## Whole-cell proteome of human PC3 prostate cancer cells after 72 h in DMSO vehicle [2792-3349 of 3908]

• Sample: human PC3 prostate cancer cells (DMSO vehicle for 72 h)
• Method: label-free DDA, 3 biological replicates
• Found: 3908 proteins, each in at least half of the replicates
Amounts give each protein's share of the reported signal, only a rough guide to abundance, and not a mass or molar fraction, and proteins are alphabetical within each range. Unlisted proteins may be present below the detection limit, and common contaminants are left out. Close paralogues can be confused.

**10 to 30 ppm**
• ABHD12
• ABHD5
• ACADSB
• ADAM9
• ADD1
• ADGRF1
• AFG2A
• AFG2B
• AHCYL2
• AIDA
• AKAP8
• AKT1
• ANAPC1
• ANAPC4
• ANKLE2
• ARAP1
• ARHGAP5
• ARHGEF18
• ARPC1A
• ASB9
• ATG16L1
• ATG2A
• AURKA
• B3GAT3
• BAD
• BAG5
• BAIAP2L1
• BCAR3
• BCL2L12
• BDH1
• BMS1
• BOD1
• BRD8
• C12orf57
• C8orf33
• CCDC22
• CCDC51
• CCND1
• CCS
• CDC16
• CDC27
• CDK12
• CDK13
• CDK4
• CDKAL1
• CDYL
• CERS5
• CERT1
• CETN2
• CHAMP1
• CHCHD4
• CHD1L
• CHLSN
• CHMP5
• CHMP7
• CHRAC1
• CIAO2B
• CLCC1
• CLDN3
• CNTNAP1
• COA6
• COG1
• COMMD2
• COMMD5
• COX11
• COX19
• CPD
• CROT
• CSNK1G3
• CSNK2A2
• CTH
• CTSL
• DAXX
• DCAF5
• DCP1A
• DHRS7B
• DNAAF10
• DNAJC3
• DPY19L1
• DSP
• ECE1
• ECT2
• EFNB1
• EFR3A
• ELAVL2
• ELMOD2
• ENDOD1
• EPS15L1
• ERAP2
• ERCC6L
• ERLEC1
• ERMP1
• ETS1
• EXOC6B
• F8A1
• FAHD2A
• FAM120C
• FAR1
• FKBP14
• FN3KRP
• FNDC3B
• FRYL
• FSTL1
• FXR2
• GABARAPL2
• GAMT
• GAPVD1
• GATB
• GCFC2
• GGCX
• GID8
• GLUL
• GNAI3
• GNL3L
• GNPDA2
• GOLPH3L
• GPAA1
• GPN1
• GPR89B
• GPRC5C
• GRAMD2B
• HDHD5
• HERC2
• HEXIM1
• HNRNPLL
• HS2ST1
• HSPA4L
• HTT
• IBA57
• IDH3G
• IDI1
• IFT25
• IGF2BP3
• INTS10
• INTS11
• INTS7
• IQSEC1
• IRF2BP2
• IRGQ
• ITGA5
• JUP
• KCMF1
• KCTD5
• KIAA2013
• KIF2A
• KIF2C
• KIF3B
• LAMB1
• LDLR
• LEMD3
• LIMD1
• LMAN2L
• LRCH3
• LYRM4
• MAN1B1
• MAP2K3
• MAP7D1
• MAPRE3
• MB21D2
• MED25
• MMGT1
• MORC3
• MPC2
• MRE11
• MROH1
• MRPL18
• MRPS11
• MRPS18B
• MRPS28
• MTFP1
• MVD
• MYCBP2
• MZT2B
• NABP2
• NCAPG2
• NCDN
• NDUFA1
• NDUFS6
• NELFE
• NF1
• NF2
• NFIC
• NHERF2
• NHLRC2
• NMNAT1
• NT5DC3
• NUBP1
• NUCB2
• ORC5
• OVCA2
• OXSM
• PBRM1
• PBXIP1
• PC
• PCBP4
• PCID2
• PDCD2L
• PDXDC1
• PFKFB2
• PGAM5
• PHC2
• PI4KA
• PI4KB
• PIGS
• PIK3C3
• PIP4P2
• PLD3
• PLEK2
• PLP2
• PLS1
• POFUT2
• POLA1
• POLR1D
• PPFIA1
• PPP1R7
• PPP3CB
• PPP4R3B
• PRCC
• PRIM1
• PTPN2
• PXK
• QDPR
• QRSL1
• QSOX1
• RAB22A
• RABGGTA
• RACGAP1
• RANBP6
• RB1
• RBBP5
• RBBP6
• RBM5
• RBMS1
• RCOR1
• RDH14
• RGS10
• RHOT1
• RNF126
• ROCK1
• RPP25L
• RPP38
• RRP1
• SAAL1
• SAMD4B
• SELENBP1
• SERPINB8
• SFSWAP
• SH3GLB1
• SLC25A15
• SLC25A19
• SLC25A29
• SLC25A30
• SLC25A4
• SLC25A44
• SLC35B1
• SLC35E1
• SLC44A2
• SLC5A3
• SLTM
• SMAP2
• SMARCE1
• SMNDC1
• SNRPB2
• SPC24
• SPG21
• SPHK1
• SPNS1
• SSR3
• STRN4
• STX16
• STX8
• SUMF1
• SYNPO
• TACC1
• TAF9
• TAMM41
• TBC1D13
• TBC1D15
• TDRKH
• TFIP11
• THBS1
• THOC1
• TM9SF1
• TMED1
• TMED4
• TMEM165
• TMEM263
• TMX4
• TPMT
• TPRG1L
• TRAPPC4
• TRIM33
• TRIO
• TRUB1
• TSC2
• TSPAN4
• TTI2
• TUBGCP3
• UBA5
• UBE2S
• UBP1
• UEVLD
• UNC119B
• UPP1
• USP13
• USP48
• USP8
• UTP14A
• VAMP2
• VIRMA
• VMP1
• VPS28
• VPS4A
• WDFY1
• WDR89
• WWTR1
• YBX3
• YME1L1
• ZC3H11A
• ZC3H7A
• ZDHHC5
• ZFYVE1
• ZNF598
• ZWILCH

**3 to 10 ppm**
• AACS
• ABCC1
• ABCC3
• ABCD1
• ABI1
• ABI2
• ACOT13
• ACTR5
• AGL
• AKAP11
• AKT2
• ALG2
• ANKRD52
• ANTXR1
• ARFGEF2
• ARFRP1
• ARHGAP35
• ATG4B
• ATM
• ATP2B4
• ATP6V1F
• AVL9
• BABAM2
• BCL2L13
• BIN1
• BMI1
• BUD23
• C11orf54
• CALCOCO2
• CASKIN2
• CASP8
• CBX1
• CD109
• CDC123
• CHAF1B
• CHMP4C
• CHP1
• CLIP2
• COG2
• COQ9
• COX15
• CPVL
• CTU2
• CYHR1
• DCTN6
• DDB2
• DOHH
• DOP1B
• DPH5
• DPP4
• DYNLT3
• EEPD1
• ELOVL1
• ENOPH1
• EPN1
• ERBIN
• ERCC2
• EXT2
• FAM83D
• FARP1
• FHIP2A
• FKBP15
• FN3K
• FOXA1
• GAK
• GBA2
• GDAP1
• GLE1
• GLTP
• GMDS
• GNE
• GOPC
• GPAT4
• GSTZ1
• GTF2E2
• GTF2H3
• GTPBP3
• HEATR3
• HEATR5A
• HRAS
• HSD17B2
• HSPA2
• HTRA2
• INTS6
• ISCU
• ITGAV
• JUN
• KIF14
• KIF1B
• KIF3A
• KRR1
• KTI12
• LAMA5
• LAMTOR3
• LPCAT3
• LZTFL1
• MACROH2A2
• MDP1
• MEAK7
• MED23
• METTL1
• MFAP1
• MINPP1
• MOCS2
• MRPL15
• MRPL24
• MRPL58
• MRPS30
• MSTO1
• MT-ND5
• MYH10
• MYO6
• MYO9B
• NAA35
• NBN
• NCOR1
• NDUFAF7
• NDUFB8
• NEDD4L
• NEMP1
• NFKB1
• NFXL1
• NGEF
• NHSL3
• NIFK
• NLN
• NOB1
• NOTCH2
• NRBP1
• PAF1
• PANK2
• PATL1
• PAXBP1
• PCYT2
• PDLIM4
• PEDS1
• PHPT1
• PITPNA
• PLA2G15
• PM20D2
• POLE3
• POLR2A
• POLR2G
• POLR3C
• POLR3G
• PPFIBP1
• PPIE
• PPIL4
• PPP1R18
• PPP4R3A
• PROCR
• PRR12
• PRXL2B
• PSEN1
• PTGR2
• PTPN12
• RAB23
• RAB29
• RANBP10
• RAP1A
• RCC1L
• RELCH
• RICTOR
• RINT1
• RRAS2
• RRP7A
• RRP8
• RRS1
• SBNO1
• SCRN3
• SDC1
• SDR39U1
• SEC24D
• SENP3
• SERPINB1
• SETD3
• SH3BP5L
• SHC1
• SHKBP1
• SHMT1
• SIRPA
• SLAIN2
• SLC12A4
• SLC12A9
• SLC25A46
• SLC7A5
• SMAD3
• SMARCAL1
• SNAPIN
• SNX3
• SNX4
• SNX8
• SNX9
• SPAG1
• SPRYD4
• SPTBN2
• STAM
• TAF10
• TANGO6
• TBXAS1
• TCAF1
• TEX2
• TIMM17B
• TJP2
• TMEM131
• TMEM161A
• TMEM192
• TMEM223
• TMEM38B
• TMUB1
• TOR3A
• TPBG
• TPM1
• TRIM4
• TRMT5
• TRPM4
• TSPYL5
• TWSG1
• TXNRD2
• UBAP2
• UBE2G2
• UBXN4
• UQCC2
• VPS39
• WAC
• WDR3
• WDR33
• WDR4
• WDR48
• XRCC4
• XXYLT1
• YTHDF2
• ZMYM3
• ZNF622